**Small extracellular vesicle proteins from human DKs-8 colorectal cancer cells: VAP-A shRNA KD2 versus scrambled control**

VAP-A anchors the endoplasmic reticulum to other membranes at contact sites that have been implicated in making extracellular vesicles. Here DKs-8 colorectal cancer cells carrying a second shRNA against VAP-A (KD2) were compared with scrambled-shRNA control cells. Small extracellular vesicles were isolated from each and profiled by spectral counting.

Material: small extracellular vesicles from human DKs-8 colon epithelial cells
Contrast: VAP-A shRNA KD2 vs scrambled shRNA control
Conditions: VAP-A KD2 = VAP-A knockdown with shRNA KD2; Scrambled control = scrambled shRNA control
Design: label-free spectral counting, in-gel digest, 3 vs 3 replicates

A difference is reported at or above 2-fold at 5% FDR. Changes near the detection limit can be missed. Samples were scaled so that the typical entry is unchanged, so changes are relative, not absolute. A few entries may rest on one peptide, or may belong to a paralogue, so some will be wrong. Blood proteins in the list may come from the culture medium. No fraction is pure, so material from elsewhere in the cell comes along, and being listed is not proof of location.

Of 1119 proteins compared, 1 was higher and none lower in “VAP-A KD2” than in “Scrambled control”.

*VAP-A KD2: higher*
TNC, Tenascin; 6.7-fold

Tenascin is higher in vesicles from knockdown cells, matching what the other VAP-A hairpin gives. Spectral counting detects only fairly large shifts, so subtler changes in vesicle cargo may go unseen.